## Glycine max GLYMA_17G243600, Succinate dehydrogenase subunit 5, mitochondrial

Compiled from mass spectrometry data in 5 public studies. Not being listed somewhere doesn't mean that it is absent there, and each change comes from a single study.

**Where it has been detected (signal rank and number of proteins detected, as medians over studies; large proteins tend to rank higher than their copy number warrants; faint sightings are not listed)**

- seed  no. 990 of 3500 (1 study)
- alternative protein food  no. 1300 of 4300 (1 study)
- root  no. 1700 of 5500 (1 study)
- radicle  no. 1800 of 3100 (1 study)
- leaf  no. 3600 of 7200 (1 study)